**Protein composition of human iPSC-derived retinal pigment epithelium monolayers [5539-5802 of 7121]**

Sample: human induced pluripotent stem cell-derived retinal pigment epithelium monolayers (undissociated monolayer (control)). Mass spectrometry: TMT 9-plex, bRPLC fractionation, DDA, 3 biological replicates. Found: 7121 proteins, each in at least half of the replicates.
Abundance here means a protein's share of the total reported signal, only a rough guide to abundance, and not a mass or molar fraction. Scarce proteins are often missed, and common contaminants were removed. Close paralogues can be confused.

gene	description	amount (ppm)
KCTD5	BTB/POZ domain-containing protein KCTD5	14
MTFR1L	Mitochondrial fission regulator 1-like	14
KCNQ4	Potassium voltage-gated channel subfamily KQT member 4	14
IFT57	Intraflagellar transport protein 57 homolog	14
ADAM15	Disintegrin and metalloproteinase domain-containing protein 15	14
ANAPC4	Anaphase-promoting complex subunit 4	14
TTC33	Tetratricopeptide repeat protein 33	14
NARF	Nuclear prelamin A recognition factor	14
CMTM4	CKLF-like MARVEL transmembrane domain-containing protein 4	14
MCEE	Methylmalonyl-CoA epimerase, mitochondrial	14
ZNF174	Zinc finger protein 174	14
PGS1	CDP-diacylglycerol--glycerol-3-phosphate 3-phosphatidyltransferase, mitochondrial	14
ORC2	Origin recognition complex subunit 2	14
POLR2K	DNA-directed RNA polymerases I, II, and III subunit RPABC4	14
OTUD6B	Deubiquitinase OTUD6B	14
MBD2	Methyl-CpG-binding domain protein 2	14
STARD4	StAR-related lipid transfer protein 4	14
PSMG4	Proteasome assembly chaperone 4	14
RBMS2	RNA-binding motif, single-stranded-interacting protein 2	14
SDF2	Stromal cell-derived factor 2	14
TMEM38A	Trimeric intracellular cation channel type A	14
FAM234A	Protein FAM234A	14
CDK2	Cyclin-dependent kinase 2	14
GABPB1	GA-binding protein subunit beta-1	14
AMOTL1	Angiomotin-like protein 1	14
SP100	Nuclear autoantigen Sp-100	14
MAEA	E3 ubiquitin-protein transferase MAEA	14
ROR1	Inactive tyrosine-protein kinase transmembrane receptor ROR1	14
SSX2IP	Afadin- and alpha-actinin-binding protein	14
LAD1	Ladinin-1	14
PPIP5K1	Inositol hexakisphosphate and diphosphoinositol-pentakisphosphate kinase 1	14
TEAD1	Transcriptional enhancer factor TEF-1	14
PNISR	Arginine/serine-rich protein PNISR	14
ARAP3	Arf-GAP with Rho-GAP domain, ANK repeat and PH domain-containing protein 3	14
KIF23	Kinesin-like protein KIF23	14
TMEM131	Transmembrane protein 131	14
MRPS21	Small ribosomal subunit protein bS21m	14
PATJ	InaD-like protein	14
POT1	Protection of telomeres protein 1	14
ARL6	ADP-ribosylation factor-like protein 6	14
SS18	Protein SSXT	14
MORC3	MORC family CW-type zinc finger protein 3	14
KATNA1	Katanin p60 ATPase-containing subunit A1	14
BORCS7	BLOC-1-related complex subunit 7	13
LRRC42	Leucine-rich repeat-containing protein 42	13
NPEPL1	Probable aminopeptidase NPEPL1	13
USP28	Ubiquitin carboxyl-terminal hydrolase 28	13
FOXP4	Forkhead box protein P4	13
NAA20	N-alpha-acetyltransferase 20	13
OTULINL	Inactive ubiquitin thioesterase OTULINL	13
IFT43	Intraflagellar transport protein 43 homolog	13
TRAF6	TNF receptor-associated factor 6	13
TNFAIP1	BTB/POZ domain-containing adapter for CUL3-mediated RhoA degradation protein 2	13
SRA1	Steroid receptor RNA activator 1	13
B4GALT1	Beta-1,4-galactosyltransferase 1	13
SZT2	KICSTOR complex protein SZT2	13
LGALS3	Galectin-3	13
RNF7	RING-box protein 2	13
ASF1A	Histone chaperone ASF1A	13
ZNF428	Zinc finger protein 428	13
ACTR3B	Actin-related protein 3B	13
TMEM67	Meckelin	13
RNGTT	mRNA-capping enzyme	13
PRKAB1	5'-AMP-activated protein kinase subunit beta-1	13
SLC25A19	Mitochondrial thiamine pyrophosphate carrier	13
MT-ND5	NADH-ubiquinone oxidoreductase chain 5	13
COLGALT2	Procollagen galactosyltransferase 2	13
RBCK1	RanBP-type and C3HC4-type zinc finger-containing protein 1	13
IFT52	Intraflagellar transport protein 52 homolog	13
AKAP11	A-kinase anchor protein 11	13
HIRA	Protein HIRA	13
PRIM1	DNA primase small subunit	13
FBXO7	F-box only protein 7	13
ZFAND6	AN1-type zinc finger protein 6	13
BLTP3A	Bridge-like lipid transfer protein family member 3A	13
USP36	Ubiquitin carboxyl-terminal hydrolase 36	13
CEND1	Cell cycle exit and neuronal differentiation protein 1	13
TENT4B	Terminal nucleotidyltransferase 4B	13
CUL9	Cullin-9	13
ZMYM3	Zinc finger MYM-type protein 3	13
DNTTIP1	Deoxynucleotidyltransferase terminal-interacting protein 1	13
SHC1	SHC-transforming protein 1	13
SIRT1	NAD-dependent protein deacetylase sirtuin-1	13
NUMBL	Numb-like protein	13
PBK	Lymphokine-activated killer T-cell-originated protein kinase	13
HAUS1	HAUS augmin-like complex subunit 1	13
SGSM3	Small G protein signaling modulator 3	13
POMK	Protein O-mannose kinase	13
TMEM65	Transmembrane protein 65	13
CENPT	Centromere protein T	13
PLXDC2	Plexin domain-containing protein 2	13
GOLGA7	Golgin subfamily A member 7	13
UHRF1	E3 ubiquitin-protein ligase UHRF1	13
TSPYL5	Testis-specific Y-encoded-like protein 5	13
TMEM50B	Transmembrane protein 50B	13
MYCBP	c-Myc-binding protein	13
TACC2	Transforming acidic coiled-coil-containing protein 2	13
SFXN4	Sideroflexin-4	13
GTF2H2C/GTF2H2	General transcription factor IIH subunit 2-like protein	13
RABEP2	Rab GTPase-binding effector protein 2	13
SZRD1	SUZ RNA-binding domain-containing	13
IBTK	Inhibitor of Bruton tyrosine kinase	13
SIK2	Serine/threonine-protein kinase SIK2	13
DIXDC1	Dixin	13
SDHAF2	Succinate dehydrogenase assembly factor 2, mitochondrial	13
RRM2	Ribonucleoside-diphosphate reductase subunit M2	13
GDPGP1	GDP-D-glucose phosphorylase 1	13
STX2	Syntaxin-2	13
ZNF592	Zinc finger protein 592	13
DGKQ	Diacylglycerol kinase theta	13
SOWAHC	Ankyrin repeat domain-containing protein SOWAHC	13
ASAP3	Arf-GAP with SH3 domain, ANK repeat and PH domain-containing protein 3	13
POLRMT	DNA-directed RNA polymerase, mitochondrial	13
FOXO1	Forkhead box protein O1	13
PDE1C	Dual specificity calcium/calmodulin-dependent 3',5'-cyclic nucleotide phosphodiesterase 1C	13
SNED1	Sushi, nidogen and EGF-like domain-containing protein 1	13
DCUN1D5	DCN1-like protein 5	13
AMT	Aminomethyltransferase, mitochondrial	13
MMAA	Methylmalonic aciduria type A protein, mitochondrial	13
SETD1A	Histone-lysine N-methyltransferase SETD1A	13
ZBTB11	Zinc finger and BTB domain-containing protein 11	13
BMI1	Polycomb complex protein BMI-1	13
RHOC	Rho-related GTP-binding protein RhoC	13
FERRY3	Ferry endosomal RAB5 effector complex subunit 3	13
PTPRJ	Receptor-type tyrosine-protein phosphatase eta	13
CLN6	Ceroid-lipofuscinosis neuronal protein 6	13
CHD1	Chromodomain-helicase-DNA-binding protein 1	13
LGALS8	Galectin-8	13
MRPS12	Small ribosomal subunit protein uS12m	13
EOGT	EGF domain-specific O-linked N-acetylglucosamine transferase	13
ZNF217	Zinc finger protein 217	13
HLA-E	HLA class I histocompatibility antigen, alpha chain E	13
SLC35A1	CMP-sialic acid transporter	13
MTNAP1	Mitochondrial nucleoid-associated protein 1	13
GOLT1B	Vesicle transport protein GOT1B	13
DTNBP1	Dysbindin	13
SPIRE1	Protein spire homolog 1	13
RAP2C	Ras-related protein Rap-2c	13
MOG	Myelin-oligodendrocyte glycoprotein	13
NEDD4	E3 ubiquitin-protein ligase NEDD4	13
VMA21	Vacuolar ATPase assembly integral membrane protein VMA21	13
MAP4K3	Mitogen-activated protein kinase kinase kinase kinase 3	13
C7orf25	UPF0415 protein C7orf25	13
PCF11	Pre-mRNA cleavage complex 2 protein Pcf11	13
WDHD1	WD repeat and HMG-box DNA-binding protein 1	13
RPP38	Ribonuclease P protein subunit p38	13
ZFP36L1	mRNA decay activator protein ZFP36L1	13
NBR1	Next to BRCA1 gene 1 protein	13
AP4E1	AP-4 complex subunit epsilon-1	13
UNC93B1	Protein unc-93 homolog B1	12
SLC39A10	Zinc transporter ZIP10	12
ZFAND1	AN1-type zinc finger protein 1	12
PHACTR4	Phosphatase and actin regulator 4	12
LIMK2	LIM domain kinase 2	12
PLAUR	Urokinase plasminogen activator surface receptor	12
CEP170B	Centrosomal protein of 170 kDa protein B	12
DLGAP5	Disks large-associated protein 5	12
HGSNAT	Heparan-alpha-glucosaminide N-acetyltransferase	12
SYT11	Synaptotagmin-11	12
CYP2U1	Cytochrome P450 2U1	12
PRR12	Proline-rich protein 12	12
OPHN1	Oligophrenin-1	12
RARRES2	Retinoic acid receptor responder protein 2	12
PRKAA2	5'-AMP-activated protein kinase catalytic subunit alpha-2	12
POMGNT2	Protein O-linked-mannose beta-1,4-N-acetylglucosaminyltransferase 2	12
ZSWIM8	Zinc finger SWIM domain-containing protein 8	12
PPP2R1B	Serine/threonine-protein phosphatase 2A 65 kDa regulatory subunit A beta isoform	12
OSBPL10	Oxysterol-binding protein-related protein 10	12
GINM1	Glycoprotein integral membrane protein 1	12
NFKBIE	NF-kappa-B inhibitor epsilon	12
KLHL22	Kelch-like protein 22	12
CCN3	CCN family member 3	12
ERBB2	Receptor tyrosine-protein kinase erbB-2	12
LRRC45	Leucine-rich repeat-containing protein 45	12
CNTFR	Ciliary neurotrophic factor receptor subunit alpha	12
INTS13	Integrator complex subunit 13	12
ZBTB40	Zinc finger and BTB domain-containing protein 40	12
TLCD3A	TLC domain-containing protein 3A	12
POLA2	DNA polymerase alpha subunit B	12
ESPN	Espin	12
PRMT9	Protein arginine N-methyltransferase 9	12
BID	BH3-interacting domain death agonist	12
BUB1B	Mitotic checkpoint serine/threonine-protein kinase BUB1 beta	12
DHX8	ATP-dependent RNA helicase DHX8	12
PSPH	Phosphoserine phosphatase	12
POLE	DNA polymerase epsilon catalytic subunit A	12
PLPP2	Phospholipid phosphatase 2	12
CLP1	Polyribonucleotide 5'-hydroxyl-kinase Clp1	12
ERCC1	DNA excision repair protein ERCC-1	12
CYTH2	Cytohesin-2	12
TRAFD1	TRAF-type zinc finger domain-containing protein 1	12
SOX4/SOX12	Transcription factor SOX-4	12
CERS4	Ceramide synthase 4	12
TRAF7	E3 ubiquitin-protein ligase TRAF7	12
CBFB	Core-binding factor subunit beta	12
OCLN	Occludin	12
ANTXR1	Anthrax toxin receptor 1	12
S100A2	Protein S100-A2	12
RIPOR1	Rho family-interacting cell polarization regulator 1	12
SMC6	Structural maintenance of chromosomes protein 6	12
DNAH5	Dynein axonemal heavy chain 5	12
CIAO3	Cytosolic iron-sulfur assembly component 3	12
SDC3	Syndecan-3	12
FNDC1	Fibronectin type III domain-containing protein 1	12
SELENON	Selenoprotein N	12
H2AC21	Histone H2A type 2-B	12
KIAA1143	Uncharacterized protein KIAA1143	12
PRKD2	Serine/threonine-protein kinase D2	12
ABHD3	Phospholipase ABHD3	12
VEZT	Vezatin	12
KTI12	Protein KTI12 homolog	12
THOC7	THO complex subunit 7	12
NAP1L5	Nucleosome assembly protein 1-like 5	12
COPS7B	COP9 signalosome complex subunit 7b	12
HEXIM1	Protein HEXIM1	12
TIMM8B	Mitochondrial import inner membrane translocase subunit Tim8 B	12
CRYM	Ketimine reductase mu-crystallin	12
DKK1	Dickkopf-related protein 1	12
TRIP13	Pachytene checkpoint protein 2 homolog	12
GCFC2	Intron Large complex component GCFC2	12
TTC13	Tetratricopeptide repeat protein 13	12
YJU2	Splicing factor YJU2	12
PLD1	Phospholipase D1	12
ECHDC2	Enoyl-CoA hydratase domain-containing protein 2, mitochondrial	12
RIOK2	Serine/threonine-protein kinase RIO2	12
TMEM33	Transmembrane protein 33	12
TIAM2	Rho guanine nucleotide exchange factor TIAM2	12
RPP30	Ribonuclease P protein subunit p30	12
NFIB	Nuclear factor 1 B-type	12
GPAT3	Glycerol-3-phosphate acyltransferase 3	12
SIKE1	Suppressor of IKBKE 1	12
RPS6KA4	Ribosomal protein S6 kinase alpha-4	12
GIMAP8	GTPase IMAP family member 8	12
TSPAN9	Tetraspanin-9	12
EED	Polycomb protein EED	12
OTUD3	OTU domain-containing protein 3	12
LAYN	Layilin	12
EPM2A	Laforin	12
PROCR	Endothelial protein C receptor	12
AP4B1	AP-4 complex subunit beta-1	12
LLGL2	LLGL scribble cell polarity complex component 2	12
TYK2	Non-receptor tyrosine-protein kinase TYK2	12
EIF4E3	Eukaryotic translation initiation factor 4E type 3	12
TRAF3IP2	E3 ubiquitin ligase TRAF3IP2	12
RBL2	Retinoblastoma-like protein 2	12
EFNB2	Ephrin-B2	12
CCSER2	Serine-rich coiled-coil domain-containing protein 2	12
LSM3	U6 snRNA-associated Sm-like protein LSm3	12
ZFP91	E3 ubiquitin-protein ligase ZFP91	12
EDC3	Enhancer of mRNA-decapping protein 3	12
GFER	FAD-linked sulfhydryl oxidase ALR	12
CRISPLD2	Cysteine-rich secretory protein LCCL domain-containing 2	12
SEMA4G	Semaphorin-4G	12
PRC1	Protein regulator of cytokinesis 1	12
RRAGB	Ras-related GTP-binding protein B	12
SP110	Sp110 nuclear body protein	12
RC3H1	Roquin-1	12
RIPK2	Receptor-interacting serine/threonine-protein kinase 2	12
MTFR1	Mitochondrial fission regulator 1	12
KXD1	KxDL motif-containing protein 1	12
NAPB	Beta-soluble NSF attachment protein	12
USP22	Ubiquitin carboxyl-terminal hydrolase 22	12
KRT7	Keratin, type II cytoskeletal 7	12
ARNT	Aryl hydrocarbon receptor nuclear translocator	12